## C49A9.2 Telo_bind domain-containing protein in Caenorhabditis elegans [O44154]

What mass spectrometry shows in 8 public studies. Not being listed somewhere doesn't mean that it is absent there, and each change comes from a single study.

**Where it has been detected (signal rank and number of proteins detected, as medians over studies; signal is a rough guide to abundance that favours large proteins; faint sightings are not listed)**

- intestine — no. 1300 of 2100 (1 study)
- young adult — no. 3100 of 5400 (1 study)
- whole animal — no. 3500 of 6000 (1 study)
- whole body — no. 3600 of 5200 (2 studies, 3500 to 3600)
- whole organism — no. 3600 of 5300 (1 study)

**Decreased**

- insoluble protein aggregates from Caenorhabditis elegans; day 6 vs day 0, wild type: 1.6-fold (n=3)
- whole adult Caenorhabditis elegans worms fed E. coli HT115; adult day 12 vs adult day 2, both control RNAi: 4.2-fold (n=5)